**LOC100804815 Carboxypeptidase, Glycine max [I1L5K6]**

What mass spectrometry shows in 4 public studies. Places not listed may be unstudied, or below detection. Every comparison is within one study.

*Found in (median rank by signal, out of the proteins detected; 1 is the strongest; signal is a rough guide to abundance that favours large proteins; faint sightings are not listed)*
- leaf	#470 of 4500 (2 studies, 310 to 630)
- root	#1400 of 5500 (1 study)
- radicle	#1700 of 3100 (1 study)

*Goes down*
- flooding (2 days) vs non-flooded, in mutant line, in roots including hypocotyl of 4-day-old soybean seedlings, flooding-tolerant mutant line: 1.5× (n=3)